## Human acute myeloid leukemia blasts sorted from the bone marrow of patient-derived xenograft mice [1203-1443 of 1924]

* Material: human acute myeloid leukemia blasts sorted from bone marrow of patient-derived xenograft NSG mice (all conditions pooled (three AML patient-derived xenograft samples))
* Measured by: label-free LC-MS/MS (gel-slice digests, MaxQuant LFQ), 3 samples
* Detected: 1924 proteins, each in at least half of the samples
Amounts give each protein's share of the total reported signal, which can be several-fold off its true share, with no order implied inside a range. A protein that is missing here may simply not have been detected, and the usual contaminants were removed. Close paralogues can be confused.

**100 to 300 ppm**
{"gene": "ADAR", "name": "Double-stranded RNA-specific adenosine deaminase"}
{"gene": "Ap2b1", "name": "AP-2 complex subunit beta"}
{"gene": "ARHGAP4", "name": "Rho GTPase-activating protein 4"}
{"gene": "ATP2A2", "name": "Sarcoplasmic/endoplasmic reticulum calcium ATPase 2"}
{"gene": "BAG6", "name": "Large proline-rich protein BAG6"}
{"gene": "CES1", "name": "Liver carboxylesterase 1"}
{"gene": "COPE", "name": "Coatomer subunit epsilon"}
{"gene": "CRLF3", "name": "Cytokine receptor-like factor 3"}
{"gene": "CYB5R1", "name": "NADH-cytochrome b5 reductase 1"}
{"gene": "DCTN2", "name": "Dynactin subunit 2"}
{"gene": "DDX21", "name": "Nucleolar RNA helicase 2"}
{"gene": "DERA", "name": "Deoxyribose-phosphate aldolase"}
{"gene": "DYNC1I2", "name": "Cytoplasmic dynein 1 intermediate chain 2"}
{"gene": "Eif3i", "name": "Eukaryotic translation initiation factor 3 subunit I"}
{"gene": "EIF3K", "name": "Eukaryotic translation initiation factor 3 subunit K"}
{"gene": "EMD", "name": "Emerin"}
{"gene": "FARSA", "name": "Phenylalanine--tRNA ligase alpha subunit"}
{"gene": "GLRX", "name": "Glutaredoxin-1"}
{"gene": "GMFB", "name": "Glia maturation factor beta"}
{"gene": "GPD2", "name": "Glycerol-3-phosphate dehydrogenase, mitochondrial"}
{"gene": "HAT1", "name": "Histone acetyltransferase type B catalytic subunit"}
{"gene": "HIBCH", "name": "3-hydroxyisobutyryl-CoA hydrolase, mitochondrial"}
{"gene": "HUWE1", "name": "E3 ubiquitin-protein ligase HUWE1"}
{"gene": "IL16", "name": "Pro-interleukin-16"}
{"gene": "IMPA1", "name": "Inositol monophosphatase 1"}
{"gene": "Ist1", "name": "IST1 homolog"}
{"gene": "Lsm1", "name": "U6 snRNA-associated Sm-like protein LSm1"}
{"gene": "Lypla2", "name": "Acyl-protein thioesterase 2"}
{"gene": "MAP1S", "name": "Microtubule-associated protein 1S"}
{"gene": "MPST", "name": "3-mercaptopyruvate sulfurtransferase"}
{"gene": "MVP", "name": "Major vault protein"}
{"gene": "NAE1", "name": "NEDD8-activating enzyme E1 regulatory subunit"}
{"gene": "NAXE", "name": "NAD(P)H-hydrate epimerase"}
{"gene": "NCF1/NCF1B/NCF1C", "name": "Neutrophil cytosol factor 1"}
{"gene": "NCF4", "name": "Neutrophil cytosol factor 4"}
{"gene": "NDUFV1", "name": "NADH dehydrogenase [ubiquinone] flavoprotein 1, mitochondrial"}
{"gene": "NSFL1C", "name": "NSFL1 cofactor p47"}
{"gene": "NT5C2", "name": "Cytosolic purine 5'-nucleotidase"}
{"gene": "NUDT3", "name": "Diphosphoinositol polyphosphate phosphohydrolase 1"}
{"gene": "OXSR1", "name": "Serine/threonine-protein kinase OSR1"}
{"gene": "PABPC4", "name": "Polyadenylate-binding protein 4"}
{"gene": "PFDN2", "name": "Prefoldin subunit 2"}
{"gene": "PITPNB", "name": "Phosphatidylinositol transfer protein beta isoform"}
{"gene": "Pole3", "name": "DNA polymerase epsilon subunit 3"}
{"gene": "Ppp2r2a", "name": "Serine/threonine-protein phosphatase 2A 55 kDa regulatory subunit B alpha isoform"}
{"gene": "Ppp6c", "name": "Serine/threonine-protein phosphatase 6 catalytic subunit"}
{"gene": "PSMC3", "name": "26S proteasome regulatory subunit 6A"}
{"gene": "PTDSS1", "name": "Phosphatidylserine synthase 1"}
{"gene": "PYGB", "name": "Glycogen phosphorylase, brain form"}
{"gene": "RALB", "name": "Ras-related protein Ral-B"}
{"gene": "RCC1", "name": "Regulator of chromosome condensation"}
{"gene": "RMDN1", "name": "Regulator of microtubule dynamics protein 1"}
{"gene": "RNASEH2A", "name": "Ribonuclease H2 subunit A"}
{"gene": "RRM1", "name": "Ribonucleoside-diphosphate reductase large subunit"}
{"gene": "RTRAF", "name": "RNA transcription, translation and transport factor protein"}
{"gene": "SEC24D", "name": "Protein transport protein Sec24D"}
{"gene": "SELENBP1", "name": "Methanethiol oxidase"}
{"gene": "SIPA1", "name": "Signal-induced proliferation-associated protein 1"}
{"gene": "SLC25A20", "name": "Mitochondrial carnitine/acylcarnitine carrier protein"}
{"gene": "SMARCA2", "name": "SWI/SNF-related matrix-associated actin-dependent regulator of chromatin subfamily A member 2"}
{"gene": "STAB1", "name": "Stabilin-1"}
{"gene": "SUGT1", "name": "Protein SGT1 homolog"}
{"gene": "TECR", "name": "Very-long-chain enoyl-CoA reductase"}
{"gene": "THOP1", "name": "Thimet oligopeptidase"}
{"gene": "THYN1", "name": "Thymocyte nuclear protein 1"}
{"gene": "TMX4", "name": "Thioredoxin-related transmembrane protein 4"}
{"gene": "TNPO1", "name": "Transportin-1"}
{"gene": "TOMM70", "name": "Mitochondrial import receptor subunit TOM70"}
{"gene": "Trappc3", "name": "Trafficking protein particle complex subunit 3"}
{"gene": "TRIM25", "name": "E3 ubiquitin/ISG15 ligase TRIM25"}
{"gene": "TRMT112", "name": "Multifunctional methyltransferase subunit TRM112-like protein"}
{"gene": "U2surp", "name": "U2 snRNP-associated SURP motif-containing protein"}
{"gene": "UROD", "name": "Uroporphyrinogen decarboxylase"}
{"gene": "YKT6", "name": "Synaptobrevin homolog YKT6"}

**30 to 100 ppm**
{"gene": "AAK1", "name": "AP2-associated protein kinase 1"}
{"gene": "ACAD9", "name": "Complex I assembly factor ACAD9, mitochondrial"}
{"gene": "ACADS", "name": "Short-chain specific acyl-CoA dehydrogenase, mitochondrial"}
{"gene": "ACAP1", "name": "Arf-GAP with coiled-coil, ANK repeat and PH domain-containing protein 1"}
{"gene": "ACO1", "name": "Cytoplasmic aconitate hydratase"}
{"gene": "ACOT7", "name": "Cytosolic acyl coenzyme A thioester hydrolase"}
{"gene": "ACY3", "name": "N-acyl-aromatic-L-amino acid amidohydrolase (carboxylate-forming)"}
{"gene": "ADD1", "name": "Alpha-adducin"}
{"gene": "AGPS", "name": "Alkyldihydroxyacetonephosphate synthase, peroxisomal"}
{"gene": "AIMP2", "name": "Aminoacyl tRNA synthase complex-interacting multifunctional protein 2"}
{"gene": "AKR1C3", "name": "Aldo-keto reductase family 1 member C3"}
{"gene": "ALAD", "name": "Delta-aminolevulinic acid dehydratase"}
{"gene": "AP1G1", "name": "AP-1 complex subunit gamma-1"}
{"gene": "AP2A1", "name": "AP-2 complex subunit alpha-1"}
{"gene": "AP2M1", "name": "AP-2 complex subunit mu"}
{"gene": "AP3B1", "name": "AP-3 complex subunit beta-1"}
{"gene": "ARHGEF1", "name": "Rho guanine nucleotide exchange factor 1"}
{"gene": "ARHGEF6", "name": "Rho guanine nucleotide exchange factor 6"}
{"gene": "Arl1", "name": "ADP-ribosylation factor-like protein 1"}
{"gene": "ASAH1", "name": "Acid ceramidase"}
{"gene": "ATP6V0D1", "name": "V-type proton ATPase subunit d 1"}
{"gene": "ATP6V1D", "name": "V-type proton ATPase subunit D"}
{"gene": "ATXN2L", "name": "Ataxin-2-like protein"}
{"gene": "BCL2L13", "name": "Bcl-2-like protein 13"}
{"gene": "BDH2", "name": "Dehydrogenase/reductase SDR family member 6"}
{"gene": "BOLA2", "name": "BolA-like protein 2"}
{"gene": "CAND1", "name": "Cullin-associated NEDD8-dissociated protein 1"}
{"gene": "CAPN2", "name": "Calpain-2 catalytic subunit"}
{"gene": "CD82", "name": "CD82 antigen"}
{"gene": "CDS2", "name": "Phosphatidate cytidylyltransferase 2"}
{"gene": "Cmpk1", "name": "UMP-CMP kinase"}
{"gene": "COLGALT1", "name": "Procollagen galactosyltransferase 1"}
{"gene": "COPS8", "name": "COP9 signalosome complex subunit 8"}
{"gene": "Copz1", "name": "Coatomer subunit zeta-1"}
{"gene": "COQ9", "name": "Ubiquinone biosynthesis protein COQ9, mitochondrial"}
{"gene": "CPOX", "name": "Oxygen-dependent coproporphyrinogen-III oxidase, mitochondrial"}
{"gene": "CPSF1", "name": "Cleavage and polyadenylation specificity factor subunit 1"}
{"gene": "CSDE1", "name": "Cold shock domain-containing protein E1"}
{"gene": "DCTD", "name": "Deoxycytidylate deaminase"}
{"gene": "DDX23", "name": "Probable ATP-dependent RNA helicase DDX23"}
{"gene": "Ddx46", "name": "Probable ATP-dependent RNA helicase DDX46"}
{"gene": "DENR", "name": "Density-regulated protein"}
{"gene": "DHRS9", "name": "Dehydrogenase/reductase SDR family member 9"}
{"gene": "Dnaja2", "name": "DnaJ homolog subfamily A member 2"}
{"gene": "DOK3", "name": "Docking protein 3"}
{"gene": "DPM1", "name": "Dolichol-phosphate mannosyltransferase subunit 1"}
{"gene": "DSTN", "name": "Destrin"}
{"gene": "ECHDC1", "name": "Ethylmalonyl-CoA decarboxylase"}
{"gene": "EIF4B", "name": "Eukaryotic translation initiation factor 4B"}
{"gene": "F11R", "name": "Junctional adhesion molecule A"}
{"gene": "FDPS", "name": "Farnesyl pyrophosphate synthase"}
{"gene": "FMNL1", "name": "Formin-like protein 1"}
{"gene": "FNTA", "name": "Protein farnesyltransferase/geranylgeranyltransferase type-1 subunit alpha"}
{"gene": "Gnas", "name": "Guanine nucleotide-binding protein G(s) subunit alpha isoforms short"}
{"gene": "GNPDA1", "name": "Glucosamine-6-phosphate deaminase 1"}
{"gene": "HACD3", "name": "Very-long-chain (3R)-3-hydroxyacyl-CoA dehydratase 3"}
{"gene": "HDLBP", "name": "Vigilin"}
{"gene": "HPCAL1", "name": "Hippocalcin-like protein 1"}
{"gene": "IMPDH1", "name": "Inosine-5'-monophosphate dehydrogenase 1"}
{"gene": "KDM1A", "name": "Lysine-specific histone demethylase 1A"}
{"gene": "LPCAT3", "name": "Lysophospholipid acyltransferase 5"}
{"gene": "Lsm6", "name": "U6 snRNA-associated Sm-like protein LSm6"}
{"gene": "M6PR", "name": "Cation-dependent mannose-6-phosphate receptor"}
{"gene": "MAGT1", "name": "Dolichyl-diphosphooligosaccharide--protein glycosyltransferase subunit MAGT1"}
{"gene": "MFSD10", "name": "Major facilitator superfamily domain-containing protein 10"}
{"gene": "MRPL11", "name": "Large ribosomal subunit protein uL11m"}
{"gene": "MRPL13", "name": "Large ribosomal subunit protein uL13m"}
{"gene": "MRPL17", "name": "Large ribosomal subunit protein bL17m"}
{"gene": "MRPS34", "name": "Small ribosomal subunit protein mS34"}
{"gene": "MT-CO1", "name": "Cytochrome c oxidase subunit 1"}
{"gene": "NAA10", "name": "N-alpha-acetyltransferase 10"}
{"gene": "NADSYN1", "name": "Glutamine-dependent NAD(+) synthetase"}
{"gene": "NAMPT", "name": "Nicotinamide phosphoribosyltransferase"}
{"gene": "NDUFA11", "name": "NADH dehydrogenase [ubiquinone] 1 alpha subcomplex subunit 11"}
{"gene": "NDUFA5", "name": "NADH dehydrogenase [ubiquinone] 1 alpha subcomplex subunit 5"}
{"gene": "NDUFA9", "name": "NADH dehydrogenase [ubiquinone] 1 alpha subcomplex subunit 9, mitochondrial"}
{"gene": "NDUFB3", "name": "NADH dehydrogenase [ubiquinone] 1 beta subcomplex subunit 3"}
{"gene": "NDUFB5", "name": "NADH dehydrogenase [ubiquinone] 1 beta subcomplex subunit 5, mitochondrial"}
{"gene": "NDUFC2/NDUFC2-KCTD14", "name": "NADH dehydrogenase [ubiquinone] 1 subunit C2"}
{"gene": "NDUFS2", "name": "NADH dehydrogenase [ubiquinone] iron-sulfur protein 2, mitochondrial"}
{"gene": "NDUFS8", "name": "NADH dehydrogenase [ubiquinone] iron-sulfur protein 8, mitochondrial"}
{"gene": "NDUFV2", "name": "NADH dehydrogenase [ubiquinone] flavoprotein 2, mitochondrial"}
{"gene": "NECAP2", "name": "Adaptin ear-binding coat-associated protein 2"}
{"gene": "NEK9", "name": "Serine/threonine-protein kinase Nek9"}
{"gene": "NIBAN1", "name": "Protein Niban 1"}
{"gene": "NOP58", "name": "Nucleolar protein 58"}
{"gene": "NRDC", "name": "Nardilysin"}
{"gene": "NSF", "name": "Vesicle-fusing ATPase"}
{"gene": "NSUN2", "name": "RNA cytosine C(5)-methyltransferase NSUN2"}
{"gene": "NTPCR", "name": "Cancer-related nucleoside-triphosphatase"}
{"gene": "NUP50", "name": "Nuclear pore complex protein Nup50"}
{"gene": "OCIAD1", "name": "OCIA domain-containing protein 1"}
{"gene": "OGFR", "name": "Opioid growth factor receptor"}
{"gene": "OSGEP", "name": "tRNA N6-adenosine threonylcarbamoyltransferase"}
{"gene": "PAPSS1", "name": "Bifunctional 3'-phosphoadenosine 5'-phosphosulfate synthase 1"}
{"gene": "PAXX", "name": "Protein PAXX"}
{"gene": "PCBD1", "name": "Pterin-4-alpha-carbinolamine dehydratase"}
{"gene": "PCYOX1L", "name": "Prenylcysteine oxidase 1-like"}
{"gene": "PDS5B", "name": "Sister chromatid cohesion protein PDS5 homolog B"}
{"gene": "PDXK", "name": "Pyridoxal kinase"}
{"gene": "PELP1", "name": "Proline-, glutamic acid- and leucine-rich protein 1"}
{"gene": "PEPD", "name": "Xaa-Pro dipeptidase"}
{"gene": "PFDN5", "name": "Prefoldin subunit 5"}
{"gene": "PGRMC1", "name": "Membrane-associated progesterone receptor component 1"}
{"gene": "PKN1", "name": "Serine/threonine-protein kinase N1"}
{"gene": "PLCG2", "name": "1-phosphatidylinositol 4,5-bisphosphate phosphodiesterase gamma-2"}
{"gene": "PMVK", "name": "Phosphomevalonate kinase"}
{"gene": "PNN", "name": "Pinin"}
{"gene": "PPCS", "name": "Phosphopantothenate--cysteine ligase"}
{"gene": "PPM1G", "name": "Protein phosphatase 1G"}
{"gene": "PRAM1", "name": "PML-RARA-regulated adapter molecule 1"}
{"gene": "PRCP", "name": "Lysosomal Pro-X carboxypeptidase"}
{"gene": "PRKACB", "name": "cAMP-dependent protein kinase catalytic subunit beta"}
{"gene": "PRPSAP2", "name": "Phosphoribosyl pyrophosphate synthase-associated protein 2"}
{"gene": "PRSS57", "name": "Serine protease 57"}
{"gene": "Psip1", "name": "PC4 and SFRS1-interacting protein"}
{"gene": "Psmd14", "name": "26S proteasome non-ATPase regulatory subunit 14"}
{"gene": "PSMD6", "name": "26S proteasome non-ATPase regulatory subunit 6"}
{"gene": "PTP4A2/PTP4A1", "name": "Protein tyrosine phosphatase type IVA 2"}
{"gene": "QARS1", "name": "Glutamine--tRNA ligase"}
{"gene": "Rab35", "name": "Ras-related protein Rab-35"}
{"gene": "RAB37", "name": "Ras-related protein Rab-37"}
{"gene": "RABL6", "name": "Rab-like protein 6"}
{"gene": "RANGAP1", "name": "Ran GTPase-activating protein 1"}
{"gene": "RARS1", "name": "Arginine--tRNA ligase, cytoplasmic"}
{"gene": "RAVER1", "name": "Ribonucleoprotein PTB-binding 1"}
{"gene": "RBM12", "name": "RNA-binding protein 12"}
{"gene": "Rbm39", "name": "RNA-binding protein 39"}
{"gene": "ROCK1", "name": "Rho-associated protein kinase 1"}
{"gene": "RP2", "name": "Protein XRP2"}
{"gene": "RPS21", "name": "Small ribosomal subunit protein eS21"}
{"gene": "RPS6KA3", "name": "Ribosomal protein S6 kinase alpha-3"}
{"gene": "RSU1", "name": "Ras suppressor protein 1"}
{"gene": "SAE1", "name": "SUMO-activating enzyme subunit 1"}
{"gene": "SART3", "name": "Spliceosome associated factor 3, U4/U6 recycling protein"}
{"gene": "SCAF4", "name": "SR-related and CTD-associated factor 4"}
{"gene": "SEL1L", "name": "Protein sel-1 homolog 1"}
{"gene": "SELPLG", "name": "P-selectin glycoprotein ligand 1"}
{"gene": "SKAP2", "name": "Src kinase-associated phosphoprotein 2"}
{"gene": "SLC3A2", "name": "Amino acid transporter heavy chain SLC3A2"}
{"gene": "SMAP2", "name": "Stromal membrane-associated protein 2"}
{"gene": "SMARCD2", "name": "SWI/SNF-related matrix-associated actin-dependent regulator of chromatin subfamily D member 2"}
{"gene": "SMC2", "name": "Structural maintenance of chromosomes protein 2"}
{"gene": "SNAP23", "name": "Synaptosomal-associated protein 23"}
{"gene": "Snrpf", "name": "Small nuclear ribonucleoprotein F"}
{"gene": "Snu13", "name": "NHP2-like protein 1"}
{"gene": "SNX12", "name": "Sorting nexin-12"}
{"gene": "SNX5", "name": "Sorting nexin-5"}
{"gene": "SORL1", "name": "Sortilin-related receptor"}
{"gene": "SRI", "name": "Sorcin"}
{"gene": "SRP72", "name": "Signal recognition particle subunit SRP72"}
{"gene": "Srsf5", "name": "Serine/arginine-rich splicing factor 5"}
{"gene": "STOM", "name": "Stomatin"}
{"gene": "STOML2", "name": "Stomatin-like protein 2, mitochondrial"}
{"gene": "STRAP", "name": "Serine-threonine kinase receptor-associated protein"}
{"gene": "TAP2", "name": "Antigen peptide transporter 2"}
{"gene": "TCEA1", "name": "Transcription elongation factor A protein 1"}
{"gene": "TM9SF4", "name": "Transmembrane 9 superfamily member 4"}
{"gene": "Tmem11", "name": "Transmembrane protein 11, mitochondrial"}
{"gene": "TOM1", "name": "Target of Myb1 membrane trafficking protein"}
{"gene": "TOMM40", "name": "Mitochondrial import receptor subunit TOM40 homolog"}
{"gene": "UCHL5", "name": "Ubiquitin carboxyl-terminal hydrolase isozyme L5"}
{"gene": "Ufm1", "name": "Ubiquitin-fold modifier 1"}
{"gene": "USO1", "name": "General vesicular transport factor p115"}
{"gene": "VPS26A", "name": "Vacuolar protein sorting-associated protein 26A"}
{"gene": "WIPF1", "name": "WAS/WASL-interacting protein family member 1"}
{"gene": "ZMPSTE24", "name": "CAAX prenyl protease 1 homolog"}